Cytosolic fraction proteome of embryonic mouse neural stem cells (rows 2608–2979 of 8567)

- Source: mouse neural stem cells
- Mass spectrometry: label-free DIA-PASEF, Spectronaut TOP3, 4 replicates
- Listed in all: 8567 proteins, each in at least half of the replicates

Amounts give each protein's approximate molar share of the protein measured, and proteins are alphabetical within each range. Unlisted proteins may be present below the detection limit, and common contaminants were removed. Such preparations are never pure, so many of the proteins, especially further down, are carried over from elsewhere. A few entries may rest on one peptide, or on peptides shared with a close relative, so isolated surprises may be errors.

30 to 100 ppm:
Gene	Name	Annotated in
Aasdhppt	L-aminoadipate-semialdehyde dehydrogenase-phosphopantetheinyl transferase	cytoplasm and cytosol
Acaa1a	3-ketoacyl-CoA thiolase A, peroxisomal	peroxisome
Acad8	Isobutyryl-CoA dehydrogenase, mitochondrial	mitochondrion
Acbd3	Golgi resident protein GCP60	Golgi and mitochondrion
Acot1	Acyl-coenzyme A thioesterase 1	cytoplasm and cytosol
Acox1	Peroxisomal acyl-coenzyme A oxidase 1	peroxisome
Acsl3	Fatty acid CoA ligase Acsl3	mitochondrion and peroxisome
Acsm5	Acyl-coenzyme A synthetase ACSM5, mitochondrial	mitochondrion
Acss2	Acetyl-coenzyme A synthetase, cytoplasmic	cytoplasm and cytosol
Agap1	Arf-GAP with GTPase, ANK repeat and PH domain-containing protein 1	cytoplasm
Agfg1	Arf-GAP domain and FG repeat-containing protein 1	nucleus and cytoplasmic vesicle
Ak4	Adenylate kinase 4, mitochondrial	mitochondrion
Amdhd2	N-acetylglucosamine-6-phosphate deacetylase	
Ampd2	AMP deaminase 2	
Amz2	Archaemetzincin-2	
Anxa7	Annexin A7	
Apbb1	Amyloid beta precursor protein binding family B member 1	cell membrane and cytoplasm
Arhgap21	Rho GTPase-activating protein 21	Golgi and cell junction
Arhgap5	Rho GTPase-activating protein 5	cytoplasm and cell membrane
Arl14ep	ARL14 effector protein	cytoplasm
Ascc3	Activating signal cointegrator 1 complex subunit 3	nucleus and cytoplasm
Atg5	Autophagy protein 5	cytoplasm and preautophagosomal structure membrane
Atg7	Ubiquitin-like modifier-activating enzyme ATG7	cytoplasm and preautophagosomal structure
Atp5mc2	ATP synthase F(0) complex subunit C2, mitochondrial	mitochondrion
Atpaf2	ATP synthase mitochondrial F1 complex assembly factor 2	mitochondrion
Banf1	Barrier-to-autointegration factor	nucleus and chromosome
Bcap31	B-cell receptor-associated protein 31	endoplasmic reticulum
Bid	BH3-interacting domain death agonist	cytoplasm and mitochondrion
Bloc1s2	Biogenesis of lysosome-related organelles complex 1 subunit 2	cytoplasm and cytoskeleton
Blvra	Biliverdin reductase A	cytoplasm and cytosol
Bod1l	Biorientation of chromosomes in cell division protein 1-like 1	chromosome
Bola1	BolA-like protein 1	mitochondrion
Brap	BRCA1-associated protein	cytoplasm
Bud13	BUD13 homolog	nucleus
Camk2g	Calcium/calmodulin-dependent protein kinase type II subunit gamma	sarcoplasmic reticulum membrane
Casc3	Protein CASC3	cytoplasm and perinuclear region
Ccnd1	G1/S-specific cyclin-D1	nucleus and cytoplasm
Ccs	Copper chaperone for superoxide dismutase	cytoplasm
Ccz1	Vacuolar fusion protein CCZ1 homolog	lysosome
Cd81	CD81 antigen	cell membrane and basolateral cell membrane
Cdc42ep4	Cdc42 effector protein 4	endomembrane system and cytoplasm
Cdkn1b	Cyclin-dependent kinase inhibitor 1B	nucleus and cytoplasm
Celf2	CUGBP Elav-like family member 2	nucleus and cytoplasm
Cenpq	Centromere protein Q	nucleus and chromosome
Cert1	Ceramide transfer protein	cytoplasm and Golgi
Chd8	Chromodomain-helicase-DNA-binding protein 8	nucleus
Ckap2l	Cytoskeleton-associated protein 2-like	cytoplasm and cytoskeleton
Clpx	ATP-dependent clpX-like chaperone, mitochondrial	mitochondrion
Cmss1	Protein CMSS1	
Cnot8	CCR4-NOT transcription complex subunit 8	cytoplasm and nucleus
Coil	Coilin	nucleus and cajal body
Commd1	COMM domain-containing protein 1	nucleus and cytoplasm
Commd9	COMM domain-containing protein 9	nucleus and cytoplasmic vesicle
Cox5b	Cytochrome c oxidase subunit 5B, mitochondrial	mitochondrion
Cracd	Capping protein-inhibiting regulator of actin dynamics	cytoplasm and cytosol
Crbn	Protein cereblon	cytoplasm and nucleus
Cyhr1	Cysteine and histidine-rich protein 1	
Dchs1	Protocadherin-16	cell membrane
Dda1	DET1- and DDB1-associated protein 1	
Ddx18	ATP-dependent RNA helicase DDX18	nucleus and nucleolus
Ddx24	ATP-dependent RNA helicase DDX24	cytoplasm and nucleus
Ddx27	Probable ATP-dependent RNA helicase DDX27	nucleus and nucleolus
Ddx41	Probable ATP-dependent RNA helicase DDX41	nucleus and cytoplasm
Decr1	2,4-dienoyl-CoA reductase [(3E)-enoyl-CoA-producing], mitochondrial	mitochondrion
Dhrs1	Dehydrogenase/reductase SDR family member 1	endoplasmic reticulum
Dhx40	Probable ATP-dependent RNA helicase DHX40	
Diaph1	Protein diaphanous homolog 1	cell membrane and cell projection
Dlg4	Disks large homolog 4	cell membrane and postsynaptic density
Dlgap5	Disks large-associated protein 5	nucleus and cytoplasm
Dnaaf10	Dynein axonemal assembly factor 10	dynein axonemal particle
Dnaaf5	Dynein axonemal assembly factor 5	cytoplasm and cytoplasmic granule
Dnajc11	DnaJ homolog subfamily C member 11	mitochondrion
Dnal4	Dynein axonemal light chain 4	cytoplasm and cytoskeleton
Dock1	Dedicator of cytokinesis protein 1	cytoplasm and membrane
Dph1	2-(3-amino-3-carboxypropyl)histidine synthase subunit 1	nucleus and cytoplasm
Dph2	2-(3-amino-3-carboxypropyl)histidine synthase subunit 2	
DSCC1	Sister chromatid cohesion protein DCC1	nucleus
Dsp	Desmoplakin	cell junction and desmosome
Dvl3	Segment polarity protein dishevelled homolog DVL-3	cytoplasm
Dync2h1	Cytoplasmic dynein 2 heavy chain 1	cytoplasm and cytoskeleton
E2f4	Transcription factor E2F4	nucleus
Eea1	Early endosome antigen 1	cytoplasm and early endosome membrane
Eif4e2	Eukaryotic translation initiation factor 4E type 2	cytoplasm and p-body
Eloa	Elongin-A	nucleus
Eno3	Beta-enolase	cytoplasm
Erc2	ERC protein 2	cytoplasm and synapse
Ercc2	General transcription and DNA repair factor IIH helicase subunit XPD	nucleus and cytoplasm
Ergic1	Endoplasmic reticulum-Golgi intermediate compartment protein 1	endoplasmic reticulum and Golgi
Evl	Ena/VASP-like protein	cytoplasm and cytoskeleton
Exoc1	Exocyst complex component 1	midbody and midbody ring
Exoc2	Exocyst complex component 2	midbody and midbody ring
Fam110b	Protein FAM110B	cytoplasm and cytoskeleton
Fam114a2	Protein FAM114A2	
Fam193a	Protein FAM193A	
Fhl3	Four and a half LIM domains protein 3	nucleus and cytoplasm
Fkbp10	Peptidyl-prolyl cis-trans isomerase FKBP10	endoplasmic reticulum
Frmd4a	FERM domain-containing protein 4A	cytoplasm and cytoskeleton
Frs2	Fibroblast growth factor receptor substrate 2	membrane
Ftsj3	pre-rRNA 2'-O-ribose RNA methyltransferase FTSJ3	nucleus and nucleolus
Gfm1	Elongation factor G, mitochondrial	mitochondrion
Glcci1	Glucocorticoid-induced transcript 1 protein	
Glg1	Golgi apparatus protein 1	cell membrane and Golgi
Glmn	Glomulin	
Gng10	Guanine nucleotide-binding protein G(I)/G(S)/G(O) subunit gamma-10	cell membrane
Gnl3l	Guanine nucleotide-binding protein-like 3-like protein	nucleus and nucleolus
Golga2	Golgin subfamily A member 2	Golgi and endoplasmic reticulum
Golga4	Golgin subfamily A member 4	cytoplasm and Golgi
Gpatch8	G patch domain-containing protein 8	
Gpc2	Glypican-2	cell membrane and secreted
Gpn1	GPN-loop GTPase 1	cytoplasm and nucleus
Gprasp1	G-protein coupled receptor-associated sorting protein 1	cytoplasm
Gripap1	GRIP1-associated protein 1	early endosome membrane and recycling endosome membrane
Grpel1	GrpE protein homolog 1, mitochondrial	mitochondrion
Gsk3a	Glycogen synthase kinase-3 alpha	
Gsn	Gelsolin	cytoplasm and cytoskeleton
Haus3	HAUS augmin-like complex subunit 3	cytoplasm and cytoskeleton
Hmga2	High mobility group protein HMGI-C	nucleus
Hmgcr	3-hydroxy-3-methylglutaryl-coenzyme A reductase	endoplasmic reticulum and peroxisome
Hnrnph2	Heterogeneous nuclear ribonucleoprotein H2	nucleus and nucleoplasm
Homer1	Homer protein homolog 1	cytoplasm and postsynaptic density
Id4	DNA-binding protein inhibitor ID-4	nucleus
Ift22	Intraflagellar transport protein 22 homolog	cell projection and cilium
Impact	Protein IMPACT	cytoplasm
Impdh1	Inosine-5'-monophosphate dehydrogenase 1	cytoplasm and nucleus
Inppl1	Phosphatidylinositol 3,4,5-trisphosphate 5-phosphatase 2	cytoplasm and cytosol
Ints12	Integrator complex subunit 12	nucleus
IntS13	Integrator complex subunit 13	nucleus and cytoplasm
Ipo13	Importin-13	cytoplasm and nucleus
Itch	E3 ubiquitin-protein ligase Itchy	cell membrane and cytoplasm
Itga6	Integrin alpha-6	cell membrane
Itgb1	Integrin beta-1	cell membrane and cell projection
Kbtbd4	Kelch repeat and BTB domain-containing protein 4	
Kdm4a	Lysine-specific demethylase 4A	nucleus
Kif1b	Kinesin-like protein KIF1B	cytoplasm and cytoskeleton
Kif3a	Kinesin-like protein KIF3A	cytoplasm and cytoskeleton
Klhl20	Kelch-like protein 20	cytoplasm and perinuclear region
Knop1	Lysine-rich nucleolar protein 1	nucleus and nucleolus
Knstrn	Small kinetochore-associated protein	nucleus and chromosome
Lama2	Laminin subunit alpha-2	secreted and extracellular space
Lamtor1	Ragulator complex protein LAMTOR1	lysosome and late endosome membrane
Lamtor2	Ragulator complex protein LAMTOR2	late endosome membrane and lysosome
Lars2	Probable leucine--tRNA ligase, mitochondrial	mitochondrion
Lclat1	Lysocardiolipin acyltransferase 1	endoplasmic reticulum
Letm1	Mitochondrial proton/calcium exchanger protein	mitochondrion
Lrrc20	Leucine-rich repeat-containing protein 20	
Lrrc58	Leucine-rich repeat-containing protein 58	
Lrrn1	Leucine-rich repeat neuronal protein 1	membrane
Ltn1	E3 ubiquitin-protein ligase listerin	cytoplasm and cytosol
Lyplal1	Lysophospholipase-like protein 1	cytoplasm and cytosol
M6pr	Cation-dependent mannose-6-phosphate receptor	lysosome
Mapt	Microtubule-associated protein tau	cytoplasm and cytosol
Mccc1	Methylcrotonoyl-CoA carboxylase subunit alpha, mitochondrial	mitochondrion
Mcts2	Malignant T-cell-amplified sequence 2	cytoplasm
Me2	NAD-dependent malic enzyme, mitochondrial	mitochondrion
Med17	Mediator of RNA polymerase II transcription subunit 17	nucleus
Med22	Mediator of RNA polymerase II transcription subunit 22	nucleus
Med30	Mediator of RNA polymerase II transcription subunit 30	nucleus
Mettl3	N(6)-adenosine-methyltransferase catalytic subunit METTL3	nucleus and cytoplasm
Mettl5	rRNA N(6)-adenosine-methyltransferase METTL5	nucleus and presynapse
Mettl6	tRNA N(3)-cytidine methyltransferase METTL6	cytoplasm and nucleus
Mia3	Transport and Golgi organization protein 1 homolog	endoplasmic reticulum
Mib1	E3 ubiquitin-protein ligase MIB1	cytoplasm and cytoskeleton
Mid1	E3 ubiquitin-protein ligase Midline-1	cytoplasm and cytoskeleton
Mix23	Protein MIX23	
Mlst8	Target of rapamycin complex subunit LST8	lysosome and cytoplasm
Mprip	Myosin phosphatase Rho-interacting protein	cytoplasm and cytoskeleton
Mrpl24	Large ribosomal subunit protein uL24m	mitochondrion
Mrpl37	Large ribosomal subunit protein mL37	mitochondrion
Mrpl41	Large ribosomal subunit protein mL41	mitochondrion
Mrps18c	Small ribosomal subunit protein bS18m	mitochondrion
Msto1	Protein misato homolog 1	mitochondrion and cytoplasm
Mt-Cyb	Cytochrome b	mitochondrion
mt-Nd3	NADH-ubiquinone oxidoreductase chain 3	mitochondrion
Mtatp8	ATP synthase F(0) complex subunit 8	mitochondrion
Mtch1	Mitochondrial carrier homolog 1	mitochondrion
Mtco2	Cytochrome c oxidase subunit 2	mitochondrion
Mtmr2	Phosphatidylinositol-3,5-bisphosphate 3-phosphatase MTMR2	cytoplasm and early endosome membrane
Mvb12a	Multivesicular body subunit 12A	cytoplasm and cytoskeleton
Mycbp	c-Myc-binding protein	cytoplasm and nucleus
Myo6	Unconventional myosin-VI	Golgi and nucleus
Naa40	N-alpha-acetyltransferase 40	cytoplasm and nucleus
Naf1	H/ACA ribonucleoprotein complex non-core subunit NAF1	cytoplasm and nucleus
Nagk	N-acetyl-D-glucosamine kinase	
Ncor2	Nuclear receptor corepressor 2	nucleus
Ndufa2	NADH dehydrogenase [ubiquinone] 1 alpha subcomplex subunit 2	mitochondrion
Ndufa8	NADH dehydrogenase [ubiquinone] 1 alpha subcomplex subunit 8	mitochondrion
Ndufb3	NADH dehydrogenase [ubiquinone] 1 beta subcomplex subunit 3	mitochondrion
Ndufb6	NADH dehydrogenase [ubiquinone] 1 beta subcomplex subunit 6	mitochondrion
Ndufb8	NADH dehydrogenase [ubiquinone] 1 beta subcomplex subunit 8, mitochondrial	mitochondrion
Necap1	Adaptin ear-binding coat-associated protein 1	cytoplasmic vesicle and clathrin-coated vesicle membrane
Nfrkb	Nuclear factor related to kappa-B-binding protein	nucleus
Nfyb	Nuclear transcription factor Y subunit beta	nucleus
Nfyc	Nuclear transcription factor Y subunit gamma	nucleus
Nhlrc2	NHL repeat-containing protein 2	cytoplasm and cytosol
Nop16	Nucleolar protein 16	nucleus and nucleolus
Nosip	Nitric oxide synthase-interacting protein	cytoplasm and nucleus
Npl	N-acetylneuraminate lyase	cytoplasm
Nrf1	Nuclear respiratory factor 1	nucleus
Ntan1	Protein N-terminal asparagine amidohydrolase	cytoplasm
Nudt4	Diphosphoinositol polyphosphate phosphohydrolase 2	cytoplasm
Nudt9	ADP-ribose pyrophosphatase, mitochondrial	mitochondrion
Nup43	Nucleoporin Nup43	chromosome and centromere
Nvl	Nuclear valosin-containing protein-like	nucleus and nucleolus
Nynrin	Protein NYNRIN	membrane
Olfm1	Noelin	secreted and synapse
Ostf1	Osteoclast-stimulating factor 1	cytoplasm
Pacs2	Phosphofurin acidic cluster sorting protein 2	endoplasmic reticulum and mitochondrion
Paox	Peroxisomal N(1)-acetyl-spermine/spermidine oxidase	peroxisome and cytoplasm
Pard3	Partitioning defective 3 homolog	cytoplasm and endomembrane system
Parva	Alpha-parvin	cell junction and focal adhesion
Pcbd1	Pterin-4-alpha-carbinolamine dehydratase	cytoplasm and nucleus
Pctp	Phosphatidylcholine transfer protein	cytoplasm
Pcyt2	Ethanolamine-phosphate cytidylyltransferase	
Pde1b	Dual specificity calcium/calmodulin-dependent 3',5'-cyclic nucleotide phosphodiesterase 1B	cytoplasm and cytosol
Pgam2	Phosphoglycerate mutase 2	
Pggt1b	Geranylgeranyl transferase type-1 subunit beta	
Phyhipl	Phytanoyl-CoA hydroxylase-interacting protein-like	
Pitpnc1	Cytoplasmic phosphatidylinositol transfer protein 1	cytoplasm and nucleus
Pja1	E3 ubiquitin-protein ligase Praja-1	
Plcb3	1-phosphatidylinositol 4,5-bisphosphate phosphodiesterase beta-3	cytoplasm and membrane
Pls1	Plastin-1	cytoplasm and cell projection
Pmf1	Polyamine-modulated factor 1	nucleus and chromosome
Pnisr	Arginine/serine-rich protein PNISR	nucleus
Pno1	RNA-binding protein PNO1	nucleus and nucleolus
Poldip2	Polymerase delta-interacting protein 2	mitochondrion and nucleus
Ppp1r11	E3 ubiquitin-protein ligase PPP1R11	
Ppp1r13l	RelA-associated inhibitor	cytoplasm and nucleus
Ppp1r21	Protein phosphatase 1 regulatory subunit 21	early endosome
Ppp2r2d	Serine/threonine-protein phosphatase 2A 55 kDa regulatory subunit B delta isoform	cytoplasm
Pqbp1	Polyglutamine-binding protein 1	nucleus and cytoplasmic granule
Prkci	Protein kinase C iota type	cytoplasm and membrane
Prkd3	Serine/threonine-protein kinase D3	cytoplasm and membrane
Prrc1	Protein PRRC1	Golgi and cytoplasm
Psmb7	Proteasome subunit beta type-7	cytoplasm and nucleus
Pten	Phosphatidylinositol 3,4,5-trisphosphate 3-phosphatase and dual-specificity protein phosphatase PTEN	cytoplasm and nucleus
Ptov1	Prostate tumor-overexpressed gene 1 protein homolog	cytoplasm and nucleus
Ptpn12	Tyrosine-protein phosphatase non-receptor type 12	cytoplasm and cell junction
Ptpn23	Tyrosine-protein phosphatase non-receptor type 23	nucleus and cytoplasm
Pus3	tRNA pseudouridine(38/39) synthase	nucleus
Q3TQI7	Splicing factor C9orf78 homolog	nucleus and chromosome
Q5EBG8	Uncharacterized protein C1orf50 homolog	
Q9CQ90	Uncharacterized protein C9orf85 homolog	
Rab5b	Ras-related protein Rab-5B	cell membrane and early endosome membrane
Rabep1	Rab GTPase-binding effector protein 1	cytoplasm and early endosome
Rabggta	Geranylgeranyl transferase type-2 subunit alpha	
Rabggtb	Geranylgeranyl transferase type-2 subunit beta	
Rad50	DNA repair protein RAD50	nucleus and chromosome
Raf1	RAF proto-oncogene serine/threonine-protein kinase	cytoplasm and cell membrane
Ralgapb	Ral GTPase-activating protein subunit beta	
Rassf2	Ras association domain-containing protein 2	nucleus and cytoplasm
Rbm10	RNA-binding protein 10	nucleus
Rbm22	Pre-mRNA-splicing factor RBM22	nucleus and cytoplasm
Rbm25	RNA-binding protein 25	nucleus and cytoplasm
Rbm26	RNA-binding protein 26	
Reps1	RalBP1-associated Eps domain-containing protein 1	membrane and clathrin-coated pit
Riok2	Serine/threonine-protein kinase RIO2	cytoplasm
Rnf181	E3 ubiquitin-protein ligase RNF181	
Rnf2	E3 ubiquitin-protein ligase RING2	nucleus and cytoplasm
Rngtt	mRNA-capping enzyme	nucleus
Rpp38	Ribonuclease P protein subunit p38	nucleus and nucleolus
Rrs1	Ribosome biogenesis regulatory protein homolog	nucleus and nucleolus
Rsbn1	Lysine-specific demethylase 9	nucleus
Scaf1	Splicing factor, arginine/serine-rich 19	nucleus
Scfd1	Sec1 family domain-containing protein 1	cytoplasm and endoplasmic reticulum
Scly	Selenocysteine lyase	cytoplasm and cytosol
Sec11a	Signal peptidase complex catalytic subunit SEC11A	endoplasmic reticulum
Senp3	Sentrin-specific protease 3	nucleus and nucleolus
Septin10	Septin-10	cytoplasm and cytoskeleton
Sirt2	NAD-dependent protein deacetylase sirtuin-2	nucleus and cytoplasm
Sirt5	NAD-dependent protein deacylase sirtuin-5, mitochondrial	mitochondrion and cytoplasm
Skp2	S-phase kinase-associated protein 2	cytoplasm and nucleus
Slc25a1	Tricarboxylate transport protein, mitochondrial	mitochondrion
Slfn9	Schlafen family member 9	cytoplasm
Smap1	Stromal membrane-associated protein 1	cell membrane
Smarca5	SWI/SNF-related matrix-associated actin-dependent regulator of chromatin subfamily A member 5	nucleus and chromosome
Smarcal1	SWI/SNF-related matrix-associated actin-dependent regulator of chromatin subfamily A-like protein 1	nucleus
Smg8	Nonsense-mediated mRNA decay factor SMG8	
Smyd5	Protein-lysine N-trimethyltransferase SMYD5	cytoplasm
Snapin	SNARE-associated protein Snapin	membrane and cytoplasm
Snx17	Sorting nexin-17	cytoplasm and early endosome
Sort1	Sortilin	Golgi and endosome membrane
Sox1	Transcription factor SOX-1	nucleus
Spag9	C-Jun-amino-terminal kinase-interacting protein 4	cytoplasm and perinuclear region
Specc1l	Cytospin-A	cytoplasm and cytoskeleton
Spg21	Maspardin	cytoplasm
Spout1	28S rRNA (uridine-N(3))-methyltransferase	cytoplasm and cytoskeleton
Sqstm1	Sequestosome-1	cytoplasmic vesicle and autophagosome
Srbd1	S1 RNA-binding domain-containing protein 1	
Srgap3	SLIT-ROBO Rho GTPase-activating protein 3	
Srp19	Signal recognition particle 19 kDa protein	cytoplasm and nucleus
Stam2	Signal transducing adapter molecule 2	cytoplasm and early endosome membrane
Stat1	Signal transducer and activator of transcription 1	cytoplasm and nucleus
Steep1	STING ER exit protein	cytoplasm and endoplasmic reticulum
Stk4	Serine/threonine-protein kinase 4	cytoplasm and nucleus
Stx7	Syntaxin-7	early endosome membrane
Sumo3	Small ubiquitin-related modifier 3	cytoplasm and nucleus
Surf4	Surfeit locus protein 4	endoplasmic reticulum and Golgi
Sympk	Symplekin	cytoplasm and cytoskeleton
Syt11	Synaptotagmin-11	cytoplasmic vesicle membrane and perikaryon
Sytl3	Synaptotagmin-like protein 3	endomembrane system
Tacc2	Transforming acidic coiled-coil-containing protein 2	cytoplasm and nucleus
Taok2	Serine/threonine-protein kinase TAO2	cytoplasmic vesicle membrane and cytoplasm
Tax1bp3	Tax1-binding protein 3	cytoplasm and nucleus
Tbc1d13	TBC1 domain family member 13	membrane and cytoplasm
Tbcc	Tubulin-specific chaperone C	cytoplasm
Tceal1	Transcription elongation factor A protein-like 1	nucleus
Tcf20	Transcription factor 20	nucleus
Tcf25	Ribosome quality control complex subunit TCF25	nucleus and cytoplasm
Telo2	Telomere length regulation protein TEL2 homolog	cytoplasm and membrane
Tex30	Testis-expressed protein 30	
Tex9	Testis-expressed protein 9	cytoplasm and cytoskeleton
Tfip11	Tuftelin-interacting protein 11	cytoplasm and nucleus
Thada	tRNA (32-2'-O)-methyltransferase regulator THADA	
Thyn1	Thymocyte nuclear protein 1	nucleus
Tiam2	Rho guanine nucleotide exchange factor TIAM2	cytoplasm and cell projection
Tipin	TIMELESS-interacting protein	cytoplasm and nucleus
Tle5	TLE family member 5	nucleus
Tmed5	Transmembrane emp24 domain-containing protein 5	endoplasmic reticulum and Golgi
Tmx1	Thioredoxin-related transmembrane protein 1	endoplasmic reticulum and mitochondrion
Tnpo2	Transportin-2	cytoplasm and nucleus
Toe1	Target of EGR1 protein 1	nucleus and nucleolus
Tomm22	Mitochondrial import receptor subunit TOM22 homolog	mitochondrion
Trappc11	Trafficking protein particle complex subunit 11	Golgi
Trappc12	Trafficking protein particle complex subunit 12	endoplasmic reticulum and nucleus
Trappc5	Trafficking protein particle complex subunit 5	Golgi and endoplasmic reticulum
Trnau1ap	tRNA selenocysteine 1-associated protein 1	nucleus and cytoplasm
Tspan6	Tetraspanin-6	membrane
Tspoap1	Peripheral-type benzodiazepine receptor-associated protein 1	cytoplasm and mitochondrion
Ttyh3	Protein tweety homolog 3	cell membrane
Tuba3a	Tubulin alpha-3 chain	cytoplasm and cytoskeleton
Tuba4a	Tubulin alpha-4A chain	cytoplasm and cytoskeleton
Tubg1	Tubulin gamma-1 chain	cytoplasm and cytoskeleton
Tubgcp4	Gamma-tubulin complex component 4	cytoplasm and cytoskeleton
Tut1	Speckle targeted PIP5K1A-regulated poly(A) polymerase	nucleus and nucleolus
Txndc5	Thioredoxin domain-containing protein 5	endoplasmic reticulum
Ube2f	NEDD8-conjugating enzyme UBE2F	
Ube2v2	Ubiquitin-conjugating enzyme E2 variant 2	
Ube2z	Ubiquitin-conjugating enzyme E2 Z	cytoplasm and nucleus
Ubr3	E3 ubiquitin-protein ligase UBR3	membrane
Ugdh	UDP-glucose 6-dehydrogenase	
Uqcr10	Cytochrome b-c1 complex subunit 9	mitochondrion
Uqcrq	Cytochrome b-c1 complex subunit 8	mitochondrion
Uri1	Unconventional prefoldin RPB5 interactor	nucleus and cytoplasm
Usp8	Ubiquitin carboxyl-terminal hydrolase 8	cytoplasm and nucleus
Utp14a	U3 small nucleolar RNA-associated protein 14 homolog A	nucleus and nucleolus
Utp3	Something about silencing protein 10	nucleus and nucleolus
Vac14	Protein VAC14 homolog	endosome membrane and microsome membrane
Vamp3	Vesicle-associated membrane protein 3	early endosome membrane and recycling endosome membrane
Vash1	Tubulinyl-Tyr carboxypeptidase 1	cytoplasm and secreted
Vps16	Vacuolar protein sorting-associated protein 16 homolog	late endosome membrane and lysosome
Vps26c	Vacuolar protein sorting-associated protein 26C	endosome
Vps52	Vacuolar protein sorting-associated protein 52 homolog	Golgi and endosome membrane
Wdr55	WD repeat-containing protein 55	nucleus and nucleolus
Wdr76	WD repeat-containing protein 76	
Wnk1	Serine/threonine-protein kinase WNK1	cytoplasm and nucleus
Wrap53	Telomerase Cajal body protein 1	nucleus and cajal body
Xrcc1	DNA repair protein XRCC1	nucleus and chromosome
Xrcc4	DNA repair protein XRCC4	nucleus and chromosome
Ythdc2	3'-5' RNA helicase YTHDC2	cytoplasm and perinuclear region
Zbtb17	Zinc finger and BTB domain-containing protein 17	nucleus
Zc3h11a	Zinc finger CCCH domain-containing protein 11A	nucleus
Zcchc2	Zinc finger CCHC domain-containing protein 2	
Zdbf2	DBF4-type zinc finger-containing protein 2 homolog	
Zfand6	AN1-type zinc finger protein 6	cytoplasm
Zfp91	E3 ubiquitin-protein ligase ZFP91	nucleus
Zgpat	Zinc finger CCCH-type with G patch domain-containing protein	nucleus
Zmat2	Zinc finger matrin-type protein 2	nucleus
Znf250	Zinc finger protein 250	nucleus
Znf622	Cytoplasmic 60S subunit biogenesis factor ZNF622	cytoplasm and nucleus
Znf638	Zinc finger protein 638	nucleus
Znf768	Zinc finger protein 768	nucleus and chromosome
Znhit6	Box C/D snoRNA protein 1	